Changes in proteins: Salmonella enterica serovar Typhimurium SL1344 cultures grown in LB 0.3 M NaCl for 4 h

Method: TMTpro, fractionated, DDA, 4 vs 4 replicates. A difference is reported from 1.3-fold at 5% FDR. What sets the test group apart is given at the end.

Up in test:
* yjfO, hypothetical exported protein  3-fold, 2/2 agree
* citT, citrate carrier  1.8-fold, 4/4 agree
* yiaD, hypothetical outer membrane protein  1.7-fold, 4/4 agree
* FQ312003.1_prot_CBW16892.1_793, HlyD-family secretion protein  1.6-fold, 4/4 agree
* ybhS, hypothetical inner membrane protein  1.6-fold, 4/4 agree
* rseC, sigma-E factor regulatory protein RseC  1.6-fold, 4/4 agree
* msrA, peptide methionine sulfoxide reductase  1.6-fold, 4/4 agree
* FQ312003.1_prot_CBW18870.1_2778, hypothetical membrane protein  1.5-fold, 3/3 agree
* mntH, Probable manganese transport protein mntH.  1.5-fold, 4/4 agree
* hutH, histidine ammonia-lyase  1.4-fold, 4/4 agree
* cadA, lysine decarboxylase  1.4-fold, 4/4 agree
* yoaE, hypothetical membrane protein  1.4-fold, 4/4 agree
* spr, hypothetical lipoprotein  1.4-fold, 2/2 agree
* citF, citrate lyase alpha chain  1.4-fold, 4/4 agree
* ybbA, hypothetical ABC transporter ATP-binding protein  1.4-fold, 4/4 agree
* gntT, high-affinity gluconate transporter  1.4-fold, 4/4 agree
* fes, enterochelin esterase  1.4-fold, 4/4 agree
* nrdE, ribonucleoside-diphosphate reductase 2 alpha chain  1.4-fold, 4/4 agree
* sufD, conserved hypothetical protein  1.3-fold, 4/4 agree
* purG, Phosphoribosylformylglycinamidine synthase  1.3-fold, 4/4 agree
* FQ312003.1_prot_CBW17564.1_1468, hypothetical secreted hydrolase  1.3-fold, 4/4 agree
* ybaY, conserved hypothetical lipoprotein  1.3-fold, 2/2 agree
* ramR, Regulation of MDR efflux  1.3-fold, 4/4 agree
* FQ312003.1_prot_CBW18011.2_1916, conserved hypothetical protein  1.3-fold, 4/4 agree
* ymdF, conserved hypothetical protein  1.3-fold, 4/4 agree
* rlpA, rare lipoprotein A precursor  1.3-fold, 4/4 agree
* malF, maltose transport inner membrane protein  1.3-fold, 4/4 agree
* carB, carbamoyl-phosphate synthase  1.3-fold, 4/4 agree
* lpxK, tetraacyldisaccharide 4'-kinase  1.3-fold, 4/4 agree

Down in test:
* sicA, type III secretion-associated chaperone  13-fold, 4/4 agree
* sipB, pathogenicity island 1 Type III secretion system effector protein  12-fold, 4/4 agree
* sipA, Cell invasion protein SipA  9.9-fold, 4/4 agree
* sopA, Type III secretion system effector protein SopA-required for invasion and bacterial escape from the SCV  8.7-fold, 4/4 agree
* spaO, surface presentation of antigens protein (associated with type III secretion and virulence)  8.6-fold, 4/4 agree
* sopB  8.3-fold, 4/4 agree
* invJ, surface presentation of antigens protein (associated with type III secretion and virulence)  8.3-fold, 4/4 agree
* sctB1, SPI-1 type 3 secretion system translocon protein SctB  8.2-fold, 4/4 agree
* siiC, hypothetical type-I secretion protein  5.9-fold, 4/4 agree
* FQ312003.1_prot_CBW17359.1_1260, hypothetical outer membrane protein  5.5-fold, 4/4 agree
* prgH, type III secretion apparatus component  5.3-fold, 4/4 agree
* invH, SPI-1 type 3 secretion system pilotin  5-fold, 4/4 agree
* sipD, pathogenicity island 1 Type III secretion system apparatus-part of the Translocon  5-fold, 4/4 agree
* prgI, type III secretion system apparatus  4.8-fold, 4/4 agree
* invB, chaperone protein for type III secretion system effectors  4.8-fold, 4/4 agree
* sopE, Type III secretion system effector protein, invasion-associated secreted protein-by rearranging the actin cytoskeleton and disrupting tight junctions  4.8-fold, 2/2 agree
* invC, secretory apparatus ATP synthase (associated with virulence)  4.8-fold, 4/4 agree
* sopD, Type III secretion system effector protein-involved in bacterial invasion, also promotes secretion or accumulation of fluid  4.7-fold, 3/3 agree
* hilA, invasion protein regulator  4.6-fold, 4/4 agree
* invA, secretory apparatus of type III secretion system  4.5-fold, 4/4 agree
* siiB, hypothetical integral membrane protein  4.2-fold, 4/4 agree
* siiE, large repetitive protein  4.2-fold, 4/4 agree
* invG, type III secretion system secretory apparatus  3.8-fold, 4/4 agree
* sctL1, SPI-1 type 3 secretion system stator protein  3.3-fold, 4/4 agree
* spaP, type III secretion system secretory apparatus  3.3-fold, 3/3 agree
* sirC, Transcriptional regulator SirC  3.3-fold, 2/2 agree
* sptP, Type III secretion system effector protein, Inhibits Cdc42 and Ra  3.2-fold, 4/4 agree
* slrP, Type III secretion system effector protein, leucine rich repeat-Acts as a ubiquitin ligase for thioredoxin. Also targets the ERdj3 chaperone of mammalian cells  3.2-fold, 4/4 agree
* pipC, cell invasion protein  2.7-fold, 4/4 agree
* FQ312003.1_prot_CBW19211.1_3119, hypothetical protein  2.4-fold, 4/4 agree
* prgK, type III secretion system apparatus  2.3-fold, 4/4 agree
* yjiH, hypothetical membrane protein  2.3-fold, 4/4 agree
* pagC, outer membrane invasion protein (PagC)  2-fold, 2/2 agree
* pduS, propanediol utilization ferredoxin  2-fold, 2/2 agree
* hypO, hydrogenase-2 small chain protein  1.9-fold, 4/4 agree
* hybB, probable hydrogenase-2 cytochrome b subunit  1.8-fold, 2/2 agree
* fliZ, FliZ protein  1.7-fold, 4/4 agree
* pduJ, propanediol utilization protein  1.7-fold, 3/3 agree
* pduE, diol dehydratase small subunit  1.7-fold, 4/4 agree
* fliM, flagellar motor switch protein FliM  1.7-fold, 4/4 agree
* comE1, competence gene-DNA binding and transport  1.7-fold, 2/2 agree
* pduB, hypothetical propanediol utilization protein PduB  1.6-fold, 4/4 agree
* pduD, diol dehydratase medium subunit  1.6-fold, 4/4 agree
* FQ312003.1_prot_CBW18540.1_2447, hypothetical protein  1.6-fold, 4/4 agree
* fliS, flagellar protein FliS  1.6-fold, 4/4 agree
* dhaB, glycerol dehydratase large subunit  1.6-fold, 4/4 agree
* hybA, hydrogenase-2 small subunit  1.6-fold, 4/4 agree
* FQ312003.1_prot_CBW17663.1_1567, possible methyltransferase  1.6-fold, 4/4 agree
* hybC, hydrogenase-2 large subunit  1.6-fold, 4/4 agree
* flgI, Flagellar P-ring protein precursor  1.5-fold, 4/4 agree
* FQ312003.1_prot_CBW18385.1_2291, hypothetical receptor/regulator protein  1.5-fold, 4/4 agree
* fliB, lysine-N-methylase (ec 2.1.1.-) (lysine N-methyltransferase)  1.5-fold, 4/4 agree
* iadA, probable isoaspartyl dipeptidase  1.5-fold, 4/4 agree
* srfA, virulence protein  1.5-fold, 4/4 agree
* hybD, hydrogenase-2 component protein  1.5-fold, 4/4 agree
* FQ312003.1_prot_CBW20095.1_4008, hypothetical protein  1.5-fold, 4/4 agree
* pduG, propanediol utilization protein  1.5-fold, 4/4 agree
* caiF, transcriptional activator CaiF  1.5-fold, 2/2 agree
* FQ312003.1_prot_CBW17864.1_1769, hypothetical exported protein  1.5-fold, 4/4 agree
* aroQ, chorismate mutase  1.5-fold, 2/2 agree
* fliI, flagellum-specific ATP synthase  1.5-fold, 4/4 agree
* mgtB, Magnesium transport ATPase, P-type 2  1.5-fold, 2/2 agree
* fliL, flagella biosynthesis protein  1.5-fold, 4/4 agree
* hyaD2, hydrogenase 1 maturation protease  1.4-fold, 4/4 agree
* FQ312003.1_prot_CBW19287.1_3196, methyl-accepting chemotaxis protein II  1.4-fold, 4/4 agree
* FQ312003.1_prot_CBW20529.1_4443, probable aspartate racemase  1.4-fold, 4/4 agree
* FQ312003.1_prot_CBW17967.1_1872, hypothetical exported protein  1.4-fold, 4/4 agree
* fliG, flagellar motor switch protein FliG  1.4-fold, 4/4 agree
* pgtE, outer membrane protease E  1.4-fold, 4/4 agree
* hyaA, hydrogenase-1 small subunit  1.4-fold, 2/2 agree
* FQ312003.1_prot_CBW17060.1_961, hypothetical bacteriophage lipoprotein  1.4-fold, 4/4 agree
* ilvC, ketol-acid reductoisomerase  1.4-fold, 4/4 agree
* nanT, hypothetical sialic acid transporter  1.4-fold, 3/3 agree
* FQ312003.1_prot_CBW18044.1_1949, capsid related protein  1.4-fold, 3/3 agree
* torC, cytochrome c-type protein  1.4-fold, 4/4 agree
* nanA, N-acetylneuraminate lyase  1.4-fold, 4/4 agree
* FQ312003.1_prot_CBW18066.1_1971, predicted bacteriophage protein  1.4-fold, 3/3 agree
* udg, UDP-glucose 6-dehydrogenase  1.4-fold, 4/4 agree
* napB, cytochrome c-type protein NapB precursor  1.4-fold, 3/3 agree
* fljB, flagellin  1.4-fold, 4/4 agree
* yfeC, conserved hypothetical protein  1.4-fold, 4/4 agree
* hyaA2, uptake hydrogenase small subunit  1.4-fold, 4/4 agree
* FQ312003.1_prot_CBW19229.1_3137, hypothetical protein  1.4-fold, 4/4 agree
* torA, trimethylamine-N-oxide reductase precursor  1.3-fold, 4/4 agree
* mgsA, methylglyoxal synthase  1.3-fold, 2/2 agree
* tcp, methyl-accepting chemotaxis citrate transducer  1.3-fold, 4/4 agree
* rnk, regulator of nucleoside diphosphate kinase  1.3-fold, 4/4 agree
* motA, motility protein A  1.3-fold, 4/4 agree
* cbiT, precorrin-8W decarboxylase  1.3-fold, 4/4 agree
* FQ312003.1_prot_CBW18371.1_2277, conserved hypothetical protein  1.3-fold, 3/3 agree
* flgH, Flagellar L-ring protein precursor  1.3-fold, 2/2 agree
* FQ312003.1_prot_CBW18593.2_2501, dimethyl sulfoxide reductase  1.3-fold, 4/4 agree
* FQ312003.1_prot_CBW19710.1_3620, hypothetical acetyltransferase  1.3-fold, 4/4 agree
* fliF, flagellar basal-body M-ring protein  1.3-fold, 4/4 agree
* cheZ, chemotaxis protein CheZ  1.3-fold, 4/4 agree
* dmsB, anaerobic dimethyl sulfoxide reductase chain B  1.3-fold, 4/4 agree
* narX, nitrate/nitrite sensor protein NarX  1.3-fold, 3/3 agree
* hupA, histone like DNA-binding protein HU-alpha (NS2) (HU-2)  1.3-fold, 4/4 agree
* FQ312003.1_prot_CBW19663.1_3573, hypothetical membrane protein  1.3-fold, 4/4 agree
* cstAb, probable carbon starvation protein  1.3-fold, 4/4 agree
* fliC, flagellin  1.3-fold, 4/4 agree
* pagP, antimicrobial peptide resistance and lipid A acylation protein  1.3-fold, 2/2 agree

The comparison: 0.25 mM 6-methylindole vs mock. Salmonella enterica serovar Typhimurium SL1344 was subcultured for 4 h in high-salt LB (0.3 M NaCl), a condition that switches on the invasion machinery, either with 0.25 mM 6-methylindole or with the DMSO vehicle alone. Indole is a tryptophan breakdown product made by gut bacteria, and it is thought to act partly as a membrane protonophore. Adding a methyl group to a ring carbon makes it more potent at suppressing Salmonella invasion of intestinal epithelial cells. Invasion depends on the type III secretion system encoded on Salmonella pathogenicity island 1 (SPI-1).

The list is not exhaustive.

The steepest decreases are mostly SPI-1 components: the master regulator HilA, the apparatus proteins (InvA, InvG, PrgH, PrgI, SpaO), the chaperone SicA and the secreted effectors SipA, SipB, SopB and SopE. The SPI-4 adhesion system (SiiB, SiiC, SiiE) also falls, consistent with coordinated virulence-gene repression. Increases are modest by comparison and include citrate fermentation proteins (CitT, CitF) and lysine decarboxylase CadA.